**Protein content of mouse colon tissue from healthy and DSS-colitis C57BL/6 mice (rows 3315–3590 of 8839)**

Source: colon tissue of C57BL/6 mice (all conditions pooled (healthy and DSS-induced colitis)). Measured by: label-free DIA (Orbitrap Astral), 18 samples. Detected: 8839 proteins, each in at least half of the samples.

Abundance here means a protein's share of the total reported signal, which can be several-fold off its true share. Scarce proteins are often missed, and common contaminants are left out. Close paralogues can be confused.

Rank	Gene	Accession	Description	Amount (ppm)	Seen in
3315	Nudt4	Q8R2U6	Diphosphoinositol polyphosphate phosphohydrolase 2	38	18/18
3316	Dock6	Q8VDR9	Dedicator of cytokinesis protein 6	38	18/18
3317	Mfn1	Q811U4	Mitofusin-1	37	18/18
3318	Oas1d	Q8VI95	Inactive 2'-5'-oligoadenylate synthase 1D	37	18/18
3319	Prpf3	Q922U1	U4/U6 small nuclear ribonucleoprotein Prp3	37	18/18
3320	Ccdc47	Q9D024	PAT complex subunit CCDC47	37	18/18
3321	Ccdc22	Q9JIG7	Coiled-coil domain-containing protein 22	37	18/18
3322	Trmt10c	Q3UFY8	tRNA methyltransferase 10 homolog C	37	18/18
3323	Prkd2	Q8BZ03	Serine/threonine-protein kinase D2	37	18/18
3324	Diablo	Q9JIQ3	Diablo IAP-binding mitochondrial protein	37	18/18
3325	Pcolce	Q61398	Procollagen C-endopeptidase enhancer 1	37	18/18
3326	Efemp2	Q9WVJ9	EGF-containing fibulin-like extracellular matrix protein 2	37	18/18
3327	Nup50	Q9JIH2	Nuclear pore complex protein Nup50	37	18/18
3328	Mrpl57	Q9CQF8	Large ribosomal subunit protein mL63	37	18/18
3329	Vps13c	Q8BX70	Intermembrane lipid transfer protein VPS13C	37	18/18
3330	Palm	Q9Z0P4	Paralemmin-1	37	18/18
3331	Renbp	P82343	N-acylglucosamine 2-epimerase	37	18/18
3332	Dlgap4	B1AZP2	Disks large-associated protein 4	37	18/18
3333	Fntb	Q8K2I1	Protein farnesyltransferase subunit beta	37	18/18
3334	Mrps18b	Q99N84	Small ribosomal subunit protein mS40	37	18/18
3335	Jagn1	Q5XKN4	Protein jagunal homolog 1	37	18/18
3336	Ncf2	O70145	Neutrophil cytosol factor 2	37	18/18
3337	Mgll	O35678	Monoglyceride lipase	37	18/18
3338	Pmf1	Q9CPV5	Polyamine-modulated factor 1	37	18/18
3339	Sh3glb2	Q8R3V5	Endophilin-B2	37	18/18
3340	Ddc	O88533	Aromatic-L-amino-acid decarboxylase	37	18/18
3341	Pfkfb2	P70265	6-phosphofructo-2-kinase/fructose-2,6-bisphosphatase 2	37	18/18
3342	Pik3c3	Q6PF93	Phosphatidylinositol 3-kinase catalytic subunit type 3	37	18/18
3343	Rars2	Q3U186	Probable arginine--tRNA ligase, mitochondrial	37	18/18
3344	Cuta	Q9CQ89	Protein CutA	37	18/18
3345	Ccdc6	D3YZP9	Coiled-coil domain-containing protein 6	37	18/18
3346	Lrrfip2	Q91WK0	Leucine-rich repeat flightless-interacting protein 2	37	18/18
3347	Kpna1	Q60960	Importin subunit alpha-5	37	18/18
3348	Naaa	Q9D7V9	N-acylethanolamine-hydrolyzing acid amidase	37	18/18
3349	Grem1	O70326	Gremlin-1	37	18/18
3350	H2-Eb1	P04230	H-2 class II histocompatibility antigen, E-B beta chain	37	18/18
3351	Dnajb5	O89114	DnaJ homolog subfamily B member 5	37	18/18
3352	Anxa8	O35640	Annexin A8	37	18/18
3353	Zfr	O88532	Zinc finger RNA-binding protein	37	18/18
3354	Oas3	Q8VI93	2'-5'-oligoadenylate synthase 3	37	18/18
3355	Ap4s1	Q9WVL1	AP-4 complex subunit sigma-1	37	18/18
3356	Cmc1	Q9CPZ8	COX assembly mitochondrial protein homolog	37	18/18
3357	Eif2d	Q61211	Eukaryotic translation initiation factor 2D	37	18/18
3358	Cab39l	Q9DB16	Calcium-binding protein 39-like	37	18/18
3359	Gbp4	A4UUI3	Guanylate-binding protein 4	37	18/18
3360	Ptk6	Q64434	Protein-tyrosine kinase 6	37	18/18
3361	Exosc7	Q9D0M0	Exosome complex exonuclease RRP42	37	18/18
3362	Cyth1	Q9QX11	Cytohesin-1	37	18/18
3363	Mpp7	Q8BVD5	MAGUK p55 subfamily member 7	37	18/18
3364	Prim2	P33610	DNA primase large subunit	37	18/18
3365	Diaph2	O70566	Protein diaphanous homolog 2	37	18/18
3366	Cd163	Q2VLH6	Scavenger receptor cysteine-rich type 1 protein M130	37	18/18
3367	Ephx2	P34914	Bifunctional epoxide hydrolase 2	37	18/18
3368	Fbxo22	Q78JE5	F-box only protein 22	37	18/18
3369	Bccip	Q9CWI3	BRCA2 and CDKN1A-interacting protein	37	18/18
3370	Nrp2	O35375	Neuropilin-2	37	18/18
3371	Git1	Q68FF6	ARF GTPase-activating protein GIT1	37	18/18
3372	Xrcc6	P23475	X-ray repair cross-complementing protein 6	37	18/18
3373	Slc5a8	Q8BYF6	Sodium-coupled monocarboxylate transporter 1	37	18/18
3374	Mmrn1	B2RPV6	Multimerin-1	37	18/18
3375	Polr2e	Q80UW8	DNA-directed RNA polymerases I, II, and III subunit RPABC1	37	18/18
3376	Dock7	Q8R1A4	Dedicator of cytokinesis protein 7	37	18/18
3377	Znf706	Q9D115	Zinc finger protein 706	37	18/18
3378	Abcb8	Q9CXJ4	Mitochondrial potassium channel ATP-binding subunit	37	18/18
3379	Ptp4a1	Q63739	Protein tyrosine phosphatase type IVA 1	37	18/18
3380	Rpa3	Q9CQ71	Replication protein A 14 kDa subunit	37	18/18
3381	Gbp5	Q8CFB4	Guanylate-binding protein 5	37	18/18
3382	Steap3	Q8CI59	Metalloreductase STEAP3	37	18/18
3383	Ctps2	P70303	CTP synthase 2	37	18/18
3384	Thbs1	P35441	Thrombospondin-1	37	18/18
3385	Pdzd11	Q9CZG9	PDZ domain-containing protein 11	37	18/18
3386	Sirt5	Q8K2C6	NAD-dependent protein deacylase sirtuin-5, mitochondrial	37	18/18
3387	Uba6	Q8C7R4	Ubiquitin-like modifier-activating enzyme 6	37	18/18
3388	Scrn2	Q8VCA8	Secernin-2	37	18/18
3389	Mki67	E9PVX6	Proliferation marker protein Ki-67	36	18/18
3390	Atp6ap1	Q9R1Q9	V-type proton ATPase subunit S1	36	18/18
3391	Rabl6	Q5U3K5	Rab-like protein 6	36	18/18
3392	Ccdc124	Q9D8X2	Coiled-coil domain-containing protein 124	36	18/18
3393	Exoc1	Q8R3S6	Exocyst complex component 1	36	18/18
3394	Smpd3	Q9JJY3	Sphingomyelin phosphodiesterase 3	36	18/18
3395	Itga9	B8JK39	Integrin alpha-9	36	18/18
3396	Fdxr	Q61578	NADPH:adrenodoxin oxidoreductase, mitochondrial	36	18/18
3397	Padi2	Q08642	Protein-arginine deiminase type-2	36	18/18
3398	Tiprl	Q8BH58	TIP41-like protein	36	18/18
3399	Cdhr5	Q8VHF2	Cadherin-related family member 5	36	18/18
3400	Naip5	Q9R016	Baculoviral IAP repeat-containing protein 1e	36	18/18
3401	Tmem45b	Q8VCZ2	Transmembrane protein 45B	36	18/18
3402	Dars2	Q8BIP0	Aspartate--tRNA ligase, mitochondrial	36	18/18
3403	Micos13	Q8R404	MICOS complex subunit MIC13	36	18/18
3404	Mrpl53	Q9D1H8	Large ribosomal subunit protein mL53	36	18/18
3405	Phf20l1	Q8CCJ9	PHD finger protein 20-like protein 1	36	13/18
3406	Polr2i	P60898	DNA-directed RNA polymerase II subunit RPB9	36	18/18
3407	Qtrt1	Q9JMA2	Queuine tRNA-ribosyltransferase catalytic subunit 1	36	18/18
3408	Abraxas2	Q3TCJ1	BRISC complex subunit Abraxas 2	36	18/18
3409	Igf2bp2	Q5SF07	Insulin-like growth factor 2 mRNA-binding protein 2	36	18/18
3410	Tmem97	Q8VD00	Sigma intracellular receptor 2	36	18/18
3411	Irak4	Q8R4K2	Interleukin-1 receptor-associated kinase 4	36	18/18
3412	Zcchc8	Q9CYA6	Zinc finger CCHC domain-containing protein 8	36	18/18
3413	Mrpl15	Q9CPR5	Large ribosomal subunit protein uL15m	36	18/18
3414	Iscu	Q9D7P6	Iron-sulfur cluster assembly enzyme ISCU	36	18/18
3415	Pter	Q60866	N-acetyltaurine hydrolase	36	18/18
3416	Vars2	Q3U2A8	Valine--tRNA ligase, mitochondrial	36	18/18
3417	Orm1	Q60590	Alpha-1-acid glycoprotein 1	36	18/18
3418	Snca	O55042	Alpha-synuclein	36	16/18
3419	Cert1	Q9EQG9	Ceramide transfer protein	36	18/18
3420	Nck2	O55033	Cytoplasmic protein NCK2	36	18/18
3421	Akt1	P31750	RAC-alpha serine/threonine-protein kinase	36	18/18
3422	Pnpo	Q91XF0	Pyridoxine-5'-phosphate oxidase	36	18/18
3423	Smarcd2	Q99JR8	SWI/SNF-related matrix-associated actin-dependent regulator of chromatin subfamily D member 2	36	18/18
3424	Clcn2	Q9R0A1	Chloride channel protein 2	36	18/18
3425	Osgep	Q8BWU5	tRNA N6-adenosine threonylcarbamoyltransferase	36	18/18
3426	Vps45	P97390	Vacuolar protein sorting-associated protein 45	36	18/18
3427	Serping1	P97290	Plasma protease C1 inhibitor	36	18/18
3428	Foxk1	P42128	Forkhead box protein K1	36	18/18
3429	Ube2r2	Q6ZWZ2	Ubiquitin-conjugating enzyme E2 R2	36	18/18
3430	Kdsr	Q6GV12	3-ketodihydrosphingosine reductase	36	18/18
3431	Rab5if	Q9CQT9	GEL complex subunit OPTI	36	18/18
3432	Cryz	P47199	Quinone oxidoreductase	36	18/18
3433	Hspa12a	Q8K0U4	Heat shock 70 kDa protein 12A	36	18/18
3434	Stat2	Q9WVL2	Signal transducer and activator of transcription 2	36	18/18
3435	Pmvk	Q9D1G2	Phosphomevalonate kinase	36	18/18
3436	Bckdha	P50136	2-oxoisovalerate dehydrogenase subunit alpha, mitochondrial	36	18/18
3437	Mrpl34	Q99N91	Large ribosomal subunit protein bL34m	36	18/18
3438	Clpb	Q60649	Mitochondrial disaggregase	36	18/18
3439	Rnf114	Q9ET26	E3 ubiquitin-protein ligase RNF114	36	18/18
3440	Pkp2	Q9CQ73	Plakophilin-2	36	18/18
3441	Wbp11	Q923D5	WW domain-binding protein 11	36	18/18
3442	Araf	P04627	Serine/threonine-protein kinase A-Raf	36	18/18
3443	Hs1bp3	Q3TC93	HCLS1-binding protein 3	36	18/18
3444	Tmem131	O70472	Transmembrane protein 131	36	18/18
3445	Cept1	Q8BGS7	Choline/ethanolaminephosphotransferase 1	36	18/18
3446	Sdf4	Q61112	45 kDa calcium-binding protein	36	18/18
3447	Gatad2b	Q8VHR5	Transcriptional repressor p66-beta	36	18/18
3448	Ccn3	Q64299	CCN family member 3	36	18/18
3449	Nrm	Q8VC65	Nurim	36	18/18
3450	Dab2	P98078	Disabled homolog 2	36	18/18
3451	Stk4	Q9JI11	Serine/threonine-protein kinase 4	35	18/18
3452	Elmo1	Q8BPU7	Engulfment and cell motility protein 1	35	18/18
3453	Mrpl33	Q9CQP0	Large ribosomal subunit protein bL33m	35	18/18
3454	Fam83h	Q148V8	Protein FAM83H	35	18/18
3455	Manba	Q8K2I4	Beta-mannosidase	35	18/18
3456	Scamp2	Q9ERN0	Secretory carrier-associated membrane protein 2	35	18/18
3457	Csnk2a2	O54833	Casein kinase II subunit alpha'	35	18/18
3458	Dynlt3	P56387	Dynein light chain Tctex-type 3	35	18/18
3459	Cdc16	Q8R349	Cell division cycle protein 16 homolog	35	18/18
3460	Slc50a1	Q9CXK4	Sugar transporter SWEET1	35	18/18
3461	Nfkb2	Q9WTK5	Nuclear factor NF-kappa-B p100 subunit	35	18/18
3462	Exosc2	Q8VBV3	Exosome complex component RRP4	35	18/18
3463	Slc44a4	Q91VA1	Choline transporter-like protein 4	35	18/18
3464	Mark2	Q05512	Serine/threonine-protein kinase MARK2	35	18/18
3465	Ubl7	Q91W67	Ubiquitin-like protein 7	35	18/18
3466	Selenoo	Q9DBC0	Protein adenylyltransferase SelO, mitochondrial	35	18/18
3467	Mrps12	O35680	Small ribosomal subunit protein uS12m	35	18/18
3468	Msi2	Q920Q6	RNA-binding protein Musashi homolog 2	35	18/18
3469	Ces1	Q8VCC2	Liver carboxylesterase 1	35	18/18
3470	Brcc3	P46737	Lys-63-specific deubiquitinase BRCC36	35	18/18
3471	Cd82	P40237	CD82 antigen	35	18/18
3472	Rrp12	Q6P5B0	RRP12-like protein	35	18/18
3473	Nudcd3	Q8R1N4	NudC domain-containing protein 3	35	18/18
3474	Cybc1	Q3TYS2	Cytochrome b-245 chaperone 1	35	18/18
3475	Inhca	Q9DBD0	Inhibitor of carbonic anhydrase	35	18/18
3476	Spg7	Q3ULF4	Mitochondrial inner membrane m-AAA protease component paraplegin	35	18/18
3477	Akap8	Q9DBR0	A-kinase anchor protein 8	35	18/18
3478	Xrn1	P97789	5'-3' exoribonuclease 1	35	18/18
3479	Cnot9	Q9JKY0	CCR4-NOT transcription complex subunit 9	35	18/18
3480	Nherf2	Q9JHL1	Na(+)/H(+) exchange regulatory cofactor NHE-RF2	35	18/18
3481	Rrs1	Q9CYH6	Ribosome biogenesis regulatory protein homolog	35	18/18
3482	P01636	P01636	Ig kappa chain V-V region MOPC 149	35	18/18
3483	Aff4	Q9ESC8	AF4/FMR2 family member 4	35	18/18
3484	Rufy1	Q8BIJ7	RUN and FYVE domain-containing protein 1	35	18/18
3485	Pakap	O54931	PALM2-AKAP2 fusion protein	35	18/18
3486	Rftn1	Q6A0D4	Raftlin	35	18/18
3487	Col6a4	A2AX52	Collagen alpha-4(VI) chain	35	18/18
3488	Pam	P97467	Peptidyl-glycine alpha-amidating monooxygenase	35	18/18
3489	Gmpr2	Q99L27	GMP reductase 2	35	18/18
3490	Smad4	P97471	Mothers against decapentaplegic homolog 4	35	18/18
3491	Penk	P22005	Proenkephalin-A	35	18/18
3492	Dhdh	Q9DBB8	Trans-1,2-dihydrobenzene-1,2-diol dehydrogenase	35	18/18
3493	Zmiz1	Q6P1E1	Zinc finger MIZ domain-containing protein 1	35	18/18
3494	Akt1s1	Q9D1F4	Proline-rich AKT1 substrate 1	35	18/18
3495	Golim4	Q8BXA1	Golgi integral membrane protein 4	35	18/18
3496	Mptx1	Q8R1M8	Mucosal pentraxin	35	16/18
3497	St6gal1	Q64685	Beta-galactoside alpha-2,6-sialyltransferase 1	35	18/18
3498	Mrpl39	Q9JKF7	Large ribosomal subunit protein mL39	35	18/18
3499	Ppp2r5a	Q6PD03	Serine/threonine-protein phosphatase 2A 56 kDa regulatory subunit alpha isoform	35	18/18
3500	Asrgl1	Q8C0M9	Isoaspartyl peptidase/L-asparaginase	35	18/18
3501	Traf6	P70196	TNF receptor-associated factor 6	35	18/18
3502	Ear1	P97426	Eosinophil cationic protein 1	35	18/18
3503	Tamm41	Q3TUH1	Phosphatidate cytidylyltransferase, mitochondrial	35	18/18
3504	Sh3kbp1	Q8R550	SH3 domain-containing kinase-binding protein 1	35	18/18
3505	Rab12	P35283	Ras-related protein Rab-12	35	18/18
3506	Trnt1	Q8K1J6	CCA tRNA nucleotidyltransferase 1, mitochondrial	35	18/18
3507	Map2k6	P70236	Dual specificity mitogen-activated protein kinase kinase 6	35	18/18
3508	Ak4	Q9WUR9	Adenylate kinase 4, mitochondrial	35	18/18
3509	Nadk2	Q8C5H8	NAD kinase 2, mitochondrial	35	18/18
3510	Gtf2f1	Q3THK3	General transcription factor IIF subunit 1	35	18/18
3511	Herc4	Q6PAV2	Probable E3 ubiquitin-protein ligase HERC4	35	18/18
3512	Cpsf3	Q9QXK7	Cleavage and polyadenylation specificity factor subunit 3	35	18/18
3513	Ttc1	Q91Z38	Tetratricopeptide repeat protein 1	35	18/18
3514	Pdzrn3	Q69ZS0	E3 ubiquitin-protein ligase PDZRN3	35	17/18
3515	Map4k5	Q8BPM2	Mitogen-activated protein kinase kinase kinase kinase 5	35	18/18
3516	Vps11	Q91W86	Vacuolar protein sorting-associated protein 11 homolog	35	18/18
3517	Exoc2	Q9D4H1	Exocyst complex component 2	35	18/18
3518	Vamp3	P63024	Vesicle-associated membrane protein 3	35	18/18
3519	Tac1	P41539	Protachykinin-1	35	18/18
3520	Prkag2	Q91WG5	5'-AMP-activated protein kinase subunit gamma-2	35	18/18
3521	Pex19	Q8VCI5	Peroxisomal biogenesis factor 19	34	18/18
3522	Inpp5a	Q7TNC9	Inositol polyphosphate-5-phosphatase A	34	18/18
3523	Dpp9	Q8BVG4	Dipeptidyl peptidase 9	34	18/18
3524	Fabp6	P51162	Gastrotropin	34	18/18
3525	Rap1gap2	Q5SVL6	Rap1 GTPase-activating protein 2	34	18/18
3526	FRRS1	Q8K385	Ferric-chelate reductase 1	34	18/18
3527	Sms	P97355	Spermine synthase	34	18/18
3528	Tmem70	Q921N7	Transmembrane protein 70, mitochondrial	34	18/18
3529	Pomp	Q9CQT5	Proteasome maturation protein	34	18/18
3530	Rrp9	Q91WM3	U3 small nucleolar RNA-interacting protein 2	34	18/18
3531	Mrpl49	Q9CQ40	Large ribosomal subunit protein mL49	34	18/18
3532	Tmtc3	Q8BRH0	Protein O-mannosyl-transferase TMTC3	34	18/18
3533	Mark3	Q03141	MAP/microtubule affinity-regulating kinase 3	34	18/18
3534	Tubg1	P83887	Tubulin gamma-1 chain	34	18/18
3535	Ifi211	P0DOV1	Interferon-activable protein 211	34	18/18
3536	Map2k3	O09110	Dual specificity mitogen-activated protein kinase kinase 3	34	18/18
3537	Fech	P22315	Ferrochelatase, mitochondrial	34	18/18
3538	Urah	Q9CRB3	5-hydroxyisourate hydrolase	34	18/18
3539	Smc4	Q8CG47	Structural maintenance of chromosomes protein 4	34	18/18
3540	Mipep	A6H611	Mitochondrial intermediate peptidase	34	18/18
3541	Tcof1	O08784	Treacle protein	34	18/18
3542	Vps18	Q8R307	Vacuolar protein sorting-associated protein 18 homolog	34	18/18
3543	Msh2	P43247	DNA mismatch repair protein Msh2	34	18/18
3544	Plekha7	Q3UIL6	Pleckstrin homology domain-containing family A member 7	34	18/18
3545	Arsb	P50429	Arylsulfatase B	34	18/18
3546	Thnsl2	Q80W22	Threonine synthase-like 2	34	18/18
3547	Pcp4l1	Q6W8Q3	Purkinje cell protein 4-like protein 1	34	18/18
3548	Clasp1	Q80TV8	CLIP-associating protein 1	34	18/18
3549	Cyp2d11	P24457	Cytochrome P450 2D11	34	18/18
3550	Phf2	Q9WTU0	Lysine-specific demethylase PHF2	34	18/18
3551	H3-5/H3-3a	P02301	Histone H3.3C	34	18/18
3552	L2hgdh	Q91YP0	L-2-hydroxyglutarate dehydrogenase, mitochondrial	34	18/18
3553	Pold1	P52431	DNA polymerase delta catalytic subunit	34	18/18
3554	Clu	Q06890	Clusterin	34	18/18
3555	Pbdc1	Q9D0B6	Protein PBDC1	34	18/18
3556	Ly75	Q60767	Lymphocyte antigen 75	34	18/18
3557	Wipi2	Q80W47	WD repeat domain phosphoinositide-interacting protein 2	34	18/18
3558	Trim31	Q8R0K2	E3 ubiquitin-protein ligase TRIM31	34	18/18
3559	Map1s	Q8C052	Microtubule-associated protein 1S	34	18/18
3560	Rbm12	Q8R4X3	RNA-binding protein 12	34	18/18
3561	Fut4	Q11127	Alpha-(1,3)-fucosyltransferase 4	34	18/18
3562	P01675	P01675	Ig kappa chain V-VI region XRPC 44	34	18/18
3563	Arln	Q99M08	Sarcoplasmic/endoplasmic reticulum calcium ATPase regulator ARLN	34	18/18
3564	Ilkap	Q8R0F6	Integrin-linked kinase-associated serine/threonine phosphatase 2C	34	18/18
3565	Fam177a1	Q8BR63	Protein FAM177A1	34	18/18
3566	Cdkal1	Q91WE6	Threonylcarbamoyladenosine tRNA methylthiotransferase	34	18/18
3567	Lpar1	P61793	Lysophosphatidic acid receptor 1	34	18/18
3568	Plxna4	Q80UG2	Plexin-A4	34	18/18
3569	Acot8	P58137	Acyl-coenzyme A thioesterase 8	34	18/18
3570	Pym1	Q8CHP5	Partner of Y14 and mago	34	18/18
3571	Itsn1	Q9Z0R4	Intersectin-1	34	18/18
3572	Aftph	Q80WT5	Aftiphilin	34	18/18
3573	Akap1	O08715	A-kinase anchor protein 1, mitochondrial	34	18/18
3574	Tlcd3a	Q5ND56	TLC domain-containing protein 3A	34	18/18
3575	Apip	Q9WVQ5	Methylthioribulose-1-phosphate dehydratase	34	18/18
3576	Cpsf1	Q9EPU4	Cleavage and polyadenylation specificity factor subunit 1	34	18/18
3577	Ndufaf4	Q9D1H6	NADH dehydrogenase [ubiquinone] 1 alpha subcomplex assembly factor 4	34	18/18
3578	Syap1	Q9D5V6	Synapse-associated protein 1	34	18/18
3579	Gpam	Q61586	Glycerol-3-phosphate acyltransferase 1, mitochondrial	34	18/18
3580	Htatip2	Q9Z2G9	Protein HTATIP2	34	18/18
3581	Gpr108	Q91WD0	Protein GPR108	34	18/18
3582	Nup37	Q9CWU9	Nucleoporin Nup37	34	18/18
3583	Mrps9	Q9D7N3	Small ribosomal subunit protein uS9m	34	18/18
3584	Nos1	Q9Z0J4	Nitric oxide synthase 1	34	18/18
3585	Elp1	Q7TT37	Elongator complex protein 1	34	18/18
3586	Inpp1	P49442	Inositol polyphosphate 1-phosphatase	34	18/18
3587	Ppox	P51175	Protoporphyrinogen oxidase	34	18/18
3588	Rela	Q04207	Transcription factor p65	34	18/18
3589	Carmil1	Q6EDY6	F-actin-uncapping protein LRRC16A	34	18/18
3590	Mgat1	P27808	Alpha-1,3-mannosyl-glycoprotein 2-beta-N-acetylglucosaminyltransferase	34	18/18